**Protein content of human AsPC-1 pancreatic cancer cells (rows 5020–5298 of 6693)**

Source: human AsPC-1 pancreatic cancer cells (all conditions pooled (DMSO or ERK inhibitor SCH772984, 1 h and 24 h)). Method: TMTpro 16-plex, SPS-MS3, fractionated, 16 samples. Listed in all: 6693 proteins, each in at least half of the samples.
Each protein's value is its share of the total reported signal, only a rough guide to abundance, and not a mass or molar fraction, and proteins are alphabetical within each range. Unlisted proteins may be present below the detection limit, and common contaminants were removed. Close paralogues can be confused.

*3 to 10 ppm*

| symbol | name |
| --- | --- |
| ACSS1 | Acetyl-coenzyme A synthetase 2-like, mitochondrial |
| ACTR8 | Actin-related protein 8 |
| ADAM17 | Disintegrin and metalloproteinase domain-containing protein 17 |
| ADGRG6 | Adhesion G-protein coupled receptor G6 |
| AGO1 | Protein argonaute-1 |
| AHCYL2 | Adenosylhomocysteinase 3 |
| ALDH8A1 | 2-aminomuconic semialdehyde dehydrogenase |
| APOO | MICOS complex subunit MIC26 |
| ARK2N | Protein ARK2N |
| ASCC1 | Activating signal cointegrator 1 complex subunit 1 |
| ATP11C | Phospholipid-transporting ATPase IG |
| ATPAF2 | ATP synthase mitochondrial F1 complex assembly factor 2 |
| AXL | Tyrosine-protein kinase receptor UFO |
| BAIAP2L2 | BAR/IMD domain-containing adapter protein 2-like 2 |
| BCKDK | Branched-chain alpha-ketoacid dehydrogenase kinase |
| BCL3 | B-cell lymphoma 3 protein |
| BDH2 | Dehydrogenase/reductase SDR family member 6 |
| BIRC5 | Baculoviral IAP repeat-containing protein 5 |
| BRD2 | Bromodomain-containing protein 2 |
| C18orf32 | UPF0729 protein C18orf32 |
| CBX8 | Chromobox protein homolog 8 |
| CCNA2 | Cyclin-A2 |
| CCNDBP1 | Cyclin-D1-binding protein 1 |
| CD99L2 | CD99 antigen-like protein 2 |
| CDCA5 | Sororin |
| CDHR5 | Cadherin-related family member 5 |
| CDK5RAP2 | CDK5 regulatory subunit-associated protein 2 |
| CDKAL1 | Threonylcarbamoyladenosine tRNA methylthiotransferase |
| CDYL | Chromodomain Y-like protein |
| CEP192 | Centrosomal protein of 192 kDa |
| CHURC1 | Protein Churchill |
| CIR1 | Corepressor interacting with RBPJ 1 |
| CLASRP | CLK4-associating serine/arginine rich protein |
| CLDN4 | Claudin-4 |
| CLEC16A | Protein CLEC16A |
| CLIP4 | CAP-Gly domain-containing linker protein 4 |
| CLP1 | Polyribonucleotide 5'-hydroxyl-kinase Clp1 |
| CMTM3 | CKLF-like MARVEL transmembrane domain-containing protein 3 |
| CNOT4 | CCR4-NOT transcription complex subunit 4 |
| COA4 | Cytochrome c oxidase assembly factor 4 homolog, mitochondrial |
| CRBN | Protein cereblon |
| CRYBG3 | Very large A-kinase anchor protein |
| CRYM | Ketimine reductase mu-crystallin |
| CRYZL1 | Quinone oxidoreductase-like protein 1 |
| CXXC1 | CXXC-type zinc finger protein 1 |
| CYB5R4 | Cytochrome b5 reductase 4 |
| CYBC1 | Cytochrome b-245 chaperone 1 |
| CYBRD1 | Plasma membrane ascorbate-dependent reductase CYBRD1 |
| DAZAP2 | DAZ-associated protein 2 |
| DCUN1D4 | DCN1-like protein 4 |
| DERL1 | Derlin-1 |
| DGKE | Diacylglycerol kinase epsilon |
| DHX33 | ATP-dependent RNA helicase DHX33 |
| DNAJB4 | DnaJ homolog subfamily B member 4 |
| DNAJC1 | DnaJ homolog subfamily C member 1 |
| DNAJC16 | DnaJ homolog subfamily C member 16 |
| DOLPP1 | Dolichyldiphosphatase 1 |
| DPCD | Protein DPCD |
| DPF2 | Zinc finger protein ubi-d4 |
| DPH3 | Diphthamide biosynthesis protein 3 |
| DPH5 | Diphthine methyl ester synthase |
| DPM3 | Dolichol-phosphate mannosyltransferase subunit 3 |
| DSCC1 | Sister chromatid cohesion protein DCC1 |
| DYNC2H1 | Cytoplasmic dynein 2 heavy chain 1 |
| E2F4 | Transcription factor E2F4 |
| EBAG9 | Receptor-binding cancer antigen expressed on SiSo cells |
| EHF | ETS homologous factor |
| EIF2AK4 | eIF-2-alpha kinase GCN2 |
| EIF4EBP2 | Eukaryotic translation initiation factor 4E-binding protein 2 |
| ELL | RNA polymerase II elongation factor ELL |
| ELOVL1 | Very long chain fatty acid elongase 1 |
| ENTR1 | Endosome-associated-trafficking regulator 1 |
| EPN2 | Epsin-2 |
| FAM3A | Protein FAM3A |
| FAM76A | Protein FAM76A |
| FAM76B | Protein FAM76B |
| FARS2 | Phenylalanine--tRNA ligase, mitochondrial |
| FAS | Tumor necrosis factor receptor superfamily member 6 |
| FBXO4 | F-box only protein 4 |
| FGD5 | FYVE, RhoGEF and PH domain-containing protein 5 |
| FIGNL1 | Fidgetin-like protein 1 |
| FMC1 | Protein FMC1 homolog |
| FMO5 | Flavin-containing monooxygenase 5 |
| FPGT | Fucose-1-phosphate guanylyltransferase |
| FTSJ1 | tRNA (cytidine(32)/guanosine(34)-2'-O)-methyltransferase |
| GAN | Gigaxonin |
| GLCE | D-glucuronyl C5-epimerase |
| GMIP | GEM-interacting protein |
| GMNN | Geminin |
| GNPDA2 | Glucosamine-6-phosphate deaminase 2 |
| GTF2A1 | Transcription initiation factor IIA subunit 1 |
| GTF2H4 | General transcription factor IIH subunit 4 |
| HABP4 | Intracellular hyaluronan-binding protein 4 |
| HAUS4 | HAUS augmin-like complex subunit 4 |
| HECTD4 | Probable E3 ubiquitin-protein ligase HECTD4 |
| HIRIP3 | HIRA-interacting protein 3 |
| HPDL | 4-hydroxyphenylpyruvate dioxygenase-like protein |
| HPS5 | BLOC-2 complex member HPS5 |
| HYCC2 | Hyccin 2 |
| HYI | Putative hydroxypyruvate isomerase |
| IFNGR1 | Interferon gamma receptor 1 |
| IMPA2 | Inositol monophosphatase 2 |
| INO80E | INO80 complex subunit E |
| INPP5F | Phosphatidylinositide phosphatase SAC2 |
| IRF2 | Interferon regulatory factor 2 |
| IRF9 | Interferon regulatory factor 9 |
| ISG20L2 | Interferon-stimulated 20 kDa exonuclease-like 2 |
| JAG1 | Protein jagged-1 |
| KBTBD2 | Kelch repeat and BTB domain-containing protein 2 |
| KCNK1 | Potassium channel subfamily K member 1 |
| KCTD1 | BTB/POZ domain-containing protein KCTD1 |
| KDM1B | Lysine-specific histone demethylase 2 |
| KDM3A | Lysine-specific demethylase 3A |
| KDM4A | Lysine-specific demethylase 4A |
| KIDINS220 | Kinase D-interacting substrate of 220 kDa |
| KLF3 | Krueppel-like factor 3 |
| KLK10 | Kallikrein-10 |
| KRIT1 | Krev interaction trapped protein 1 |
| LAGE3 | EKC/KEOPS complex subunit LAGE3 |
| LAMTOR4 | Ragulator complex protein LAMTOR4 |
| LGR5 | Leucine-rich repeat-containing G-protein coupled receptor 5 |
| LIMD1 | LIM domain-containing protein 1 |
| LPIN1 | Phosphatidate phosphatase LPIN1 |
| LRCH4 | Leucine-rich repeat and calponin homology domain-containing protein 4 |
| LSM1 | U6 snRNA-associated Sm-like protein LSm1 |
| LUM | Lumican |
| MANEA | Glycoprotein endo-alpha-1,2-mannosidase |
| MAP3K4 | Mitogen-activated protein kinase kinase kinase 4 |
| MAPK9 | Mitogen-activated protein kinase 9 |
| MAU2 | MAU2 chromatid cohesion factor homolog |
| MCRS1 | Microspherule protein 1 |
| MDP1 | Magnesium-dependent phosphatase 1 |
| MEAF6 | Chromatin modification-related protein MEAF6 |
| MED9 | Mediator of RNA polymerase II transcription subunit 9 |
| METTL5 | rRNA N(6)-adenosine-methyltransferase METTL5 |
| MGAT1 | Alpha-1,3-mannosyl-glycoprotein 2-beta-N-acetylglucosaminyltransferase |
| MKKS | Alternative protein MKKS |
| MRFAP1L2 | MORF4 family associated protein 1 like 2 |
| MRM3 | rRNA methyltransferase 3, mitochondrial |
| MRPS17 | Small ribosomal subunit protein uS17m |
| MSRB3 | Methionine-R-sulfoxide reductase B3 |
| MTARC1 | Mitochondrial amidoxime-reducing component 1 |
| MTFR1 | Mitochondrial fission regulator 1 |
| MTIF3 | Translation initiation factor IF-3, mitochondrial |
| MTMR11 | Myotubularin-related protein 11 |
| MTMR9 | Myotubularin-related protein 9 |
| MTRES1 | Mitochondrial transcription rescue factor 1 |
| MUL1 | Mitochondrial ubiquitin ligase activator of NFKB 1 |
| MYH11 | Myosin-11 |
| MYL1/MYL3 | Myosin light chain 1/3, skeletal muscle isoform |
| MYORG | Myogenesis-regulating glycosidase |
| MZT2B | Mitotic-spindle organizing protein 2B |
| N4BP1 | NEDD4-binding protein 1 |
| NAA16 | N-alpha-acetyltransferase 16, NatA auxiliary subunit |
| NAA20 | N-alpha-acetyltransferase 20 |
| NAAA | N-acylethanolamine-hydrolyzing acid amidase |
| NABP2 | SOSS complex subunit B1 |
| NADK | NAD kinase |
| NAF1 | H/ACA ribonucleoprotein complex non-core subunit NAF1 |
| NCOA4 | Nuclear receptor coactivator 4 |
| NDUFA3 | NADH dehydrogenase [ubiquinone] 1 alpha subcomplex subunit 3 |
| NKIRAS2 | NF-kappa-B inhibitor-interacting Ras-like protein 2 |
| NLRX1 | NLR family member X1 |
| NOP10 | H/ACA ribonucleoprotein complex subunit 3 |
| NPRL2 | GATOR1 complex protein NPRL2 |
| NR2C2 | Nuclear receptor subfamily 2 group C member 2 |
| NSUN6 | tRNA (cytosine(72)-C(5))-methyltransferase NSUN6 |
| NUDT16L1 | Tudor-interacting repair regulator protein |
| NXT1 | NTF2-related export protein 1 |
| PARS2 | Probable proline--tRNA ligase, mitochondrial |
| PDE6D | Retinal rod rhodopsin-sensitive cGMP 3',5'-cyclic phosphodiesterase subunit delta |
| PDK1 | [Pyruvate dehydrogenase (acetyl-transferring)] kinase isozyme 1, mitochondrial |
| PDSS1 | All trans-polyprenyl-diphosphate synthase PDSS1 |
| PDZD8 | PDZ domain-containing protein 8 |
| PDZK1 | Na(+)/H(+) exchange regulatory cofactor NHE-RF3 |
| PI4KB | Phosphatidylinositol 4-kinase beta |
| PLEKHA2 | Pleckstrin homology domain-containing family A member 2 |
| PM20D2 | Xaa-Arg dipeptidase |
| POFUT2 | GDP-fucose protein O-fucosyltransferase 2 |
| POLG | DNA polymerase subunit gamma-1 |
| POLR1D | DNA-directed RNA polymerases I and III subunit RPAC2 |
| POLR3H | DNA-directed RNA polymerase III subunit RPC8 |
| POP7 | Ribonuclease P protein subunit p20 |
| PPP4R3B | Serine/threonine-protein phosphatase 4 regulatory subunit 3B |
| PPTC7 | Protein phosphatase PTC7 homolog |
| PRKAR2B | cAMP-dependent protein kinase type II-beta regulatory subunit |
| PRKRIP1 | PRKR-interacting protein 1 |
| PROSER3 | Proline and serine-rich protein 3 |
| PRXL2B | Prostamide/prostaglandin F synthase |
| PSEN1 | Presenilin-1 |
| PTPN14 | Tyrosine-protein phosphatase non-receptor type 14 |
| PTRH1 | Peptidyl-tRNA hydrolase |
| PUS7L | Pseudouridylate synthase PUS7L |
| PVR | Poliovirus receptor |
| RAD17 | Cell cycle checkpoint protein RAD17 |
| RAI1 | Retinoic acid-induced protein 1 |
| RAP1GAP | Rap1 GTPase-activating protein 1 |
| RBIS | Ribosomal biogenesis factor |
| REEP6 | Receptor expression-enhancing protein 6 |
| RELL1 | RELT-like protein 1 |
| RGS19 | Regulator of G-protein signaling 19 |
| RHBDF2 | Inactive rhomboid protein 2 |
| RIOX2 | Ribosomal oxygenase 2 |
| RNF149 | E3 ubiquitin-protein ligase RNF149 |
| RNF25 | E3 ubiquitin-protein ligase RNF25 |
| RNF31 | E3 ubiquitin-protein ligase RNF31 |
| RPS19BP1 | Active regulator of SIRT1 |
| RWDD4 | RWD domain-containing protein 4 |
| SCPEP1 | Retinoid-inducible serine carboxypeptidase |
| SCRN2 | Secernin-2 |
| SDCBP2 | Syntenin-2 |
| SGSH | N-sulphoglucosamine sulphohydrolase |
| SHFL | Shiftless antiviral inhibitor of ribosomal frameshifting protein |
| SHROOM1 | Protein Shroom1 |
| SIKE1 | Suppressor of IKBKE 1 |
| SINHCAF | SIN3-HDAC complex-associated factor |
| SLC20A2 | Sodium-dependent phosphate transporter 2 |
| SLC25A19 | Mitochondrial thiamine pyrophosphate carrier |
| SLC30A7 | Zinc transporter 7 |
| SLC37A4 | Glucose-6-phosphate exchanger SLC37A4 |
| SLC38A10 | Solute carrier family 38 member 10 |
| SLC39A7 | Zinc transporter SLC39A7 |
| SLPI | Antileukoproteinase |
| SMARCAL1 | SWI/SNF-related matrix-associated actin-dependent regulator of chromatin subfamily A-like protein 1 |
| SNRNP35 | U11/U12 small nuclear ribonucleoprotein 35 kDa protein |
| SNUPN | Snurportin-1 |
| SNX17 | Sorting nexin-17 |
| SPAST | Spastin |
| SREBF1 | Sterol regulatory element-binding protein 1 |
| STAP2 | Signal-transducing adaptor protein 2 |
| STARD7 | StAR-related lipid transfer protein 7, mitochondrial |
| STK38L | Serine/threonine-protein kinase 38-like |
| STX6 | Syntaxin-6 |
| SYF2 | Pre-mRNA-splicing factor SYF2 |
| TAF1 | Transcription initiation factor TFIID subunit 1 |
| TAF9 | Transcription initiation factor TFIID subunit 9 |
| TAOK2 | Serine/threonine-protein kinase TAO2 |
| TARBP2 | RISC-loading complex subunit TARBP2 |
| TCEAL1 | Transcription elongation factor A protein-like 1 |
| TCF7L2 | Transcription factor 7-like 2 |
| TENT4B | Terminal nucleotidyltransferase 4B |
| TFB1M | Dimethyladenosine transferase 1, mitochondrial |
| TFDP1 | Transcription factor Dp-1 |
| TIMM22 | Mitochondrial import inner membrane translocase subunit Tim22 |
| TLCD1 | TLC domain-containing protein 1 |
| TMBIM6 | Bax inhibitor 1 |
| TMEM186 | Transmembrane protein 186 |
| TMEM41A | Transmembrane protein 41A |
| TRAPPC10 | Trafficking protein particle complex subunit 10 |
| TRAPPC13 | Trafficking protein particle complex subunit 13 |
| TRIM15 | E3 ubiquitin-protein ligase TRIM15 |
| TRIT1 | tRNA dimethylallyltransferase |
| TSEN54 | tRNA-splicing endonuclease subunit Sen54 |
| TSKU | Tsukushi |
| TSSC4 | U5 small nuclear ribonucleoprotein TSSC4 |
| TSTD1 | Thiosulfate:glutathione sulfurtransferase |
| TTC17 | Tetratricopeptide repeat protein 17 |
| TTC5 | Tetratricopeptide repeat protein 5 |
| TTI2 | TELO2-interacting protein 2 |
| TXNDC15 | Thioredoxin domain-containing protein 15 |
| UBAC2 | Ubiquitin-associated domain-containing protein 2 |
| UBAP1 | Ubiquitin-associated protein 1 |
| UBE2A | Ubiquitin-conjugating enzyme E2 A |
| UCKL1 | Uridine-cytidine kinase-like 1 |
| USP16 | Ubiquitin carboxyl-terminal hydrolase 16 |
| VEZF1 | Vascular endothelial zinc finger 1 |
| VGF | Neurosecretory protein VGF |
| VMA12 | Vacuolar ATPase assembly protein VMA12 |
| VPS8 | Vacuolar protein sorting-associated protein 8 homolog |
| WDR13 | WD repeat-containing protein 13 |
| WDR59 | GATOR2 complex protein WDR59 |
| WDR89 | WD repeat-containing protein 89 |
| WRN | Bifunctional 3'-5' exonuclease/ATP-dependent helicase WRN |
| YAE1 | Protein YAE1 homolog |
| YIPF5 | Protein YIPF5 |
| YJU2 | Splicing factor YJU2 |
| ZFAND2B | AN1-type zinc finger protein 2B |
| ZNF592 | Zinc finger protein 592 |
| ZNF800 | Zinc finger protein 800 |